# Arabidopsis thaliana At1g60070 – AP-1 complex subunit gamma-2 [Q9ZUI6]

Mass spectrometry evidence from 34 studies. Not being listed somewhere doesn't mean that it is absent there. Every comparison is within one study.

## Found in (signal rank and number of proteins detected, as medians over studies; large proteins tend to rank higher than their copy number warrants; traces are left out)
  cell suspension culture: no. 870 of 4800 (1 study)
  root: no. 1500 of 6600 (5 studies, 330 to 1900)
  leaf epidermis (Arabidopsis thaliana with Fusarium graminearum): no. 1200 of 3600 (1 study)
  leaf epidermis: no. 1300 of 3700 (1 study)
  leaf: no. 1500 of 3500 (2 studies, 1100 to 1900)
  seedling: no. 2100 of 5400 (9 studies, middle half 1700 to 2600)
  cultured cells: no. 1800 of 3500 (3 studies, 1500 to 2000)
  seed: no. 2700 of 7800 (1 study)
  shoot: no. 2400 of 5200 (4 studies, 1300 to 2700)
  rosette: no. 2400 of 4600 (2 studies, 2100 to 2700)
  whole plant: no. 2500 of 4600 (5 studies, 1800 to 2900)
  mature pollen: no. 2300 of 3700 (1 study)

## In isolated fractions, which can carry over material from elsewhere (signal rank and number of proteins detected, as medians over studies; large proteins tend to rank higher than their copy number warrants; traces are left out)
  cultured cells, clathrin-coated vesicles: no. 3 of 3400 (1 study)
  cell suspension culture, soluble fraction: no. 1800 of 6000 (1 study)

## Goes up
  seeds of Arabidopsis thaliana accession Col-0 | imbibed (48 h) vs after-ripened seeds, monosomal fraction | 2.3× (n=3)

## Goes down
  seeds of Arabidopsis thaliana accession Cvi-0 | imbibed (48 h) vs after-ripened seeds, monosomal fraction | 2.5× (n=3)
  seeds of Arabidopsis thaliana accession Cvi-0 vs seeds of Arabidopsis thaliana accession Col-0 | Cvi-0 vs Col-0, imbibed seeds, monosomal fraction | 3.6× (n=3)
  seeds of Arabidopsis thaliana accession Cvi-0 vs seeds of Arabidopsis thaliana accession Col-0 | Cvi-0 vs Col-0, imbibed seeds, polysomal fraction | 3.5× (n=3)
  whole seedlings of Arabidopsis thaliana Col-0 grown 3 days in the dark | 48 h white light vs 0 h (etiolated) | 1.9× (n=3)
  whole seedlings of Arabidopsis thaliana Col-0 grown 3 days in the dark | 72 h white light vs 0 h (etiolated) | 1.9× (n=3)
  whole seedlings of Arabidopsis thaliana Col-0 grown 3 days in the dark | 96 h white light vs 0 h (etiolated) | 1.9× (n=3)
  Arabidopsis thaliana Col-0 plants | carbon starvation vs control with carbon | 2.5× (n=4)

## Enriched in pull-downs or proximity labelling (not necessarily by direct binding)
  streptavidin pull-downs of biotinylated proteins from Arabidopsis thaliana seedlings expressing TurboID | ERC1-TurboID pull-down vs TurboID alone | 2.7× (n=3)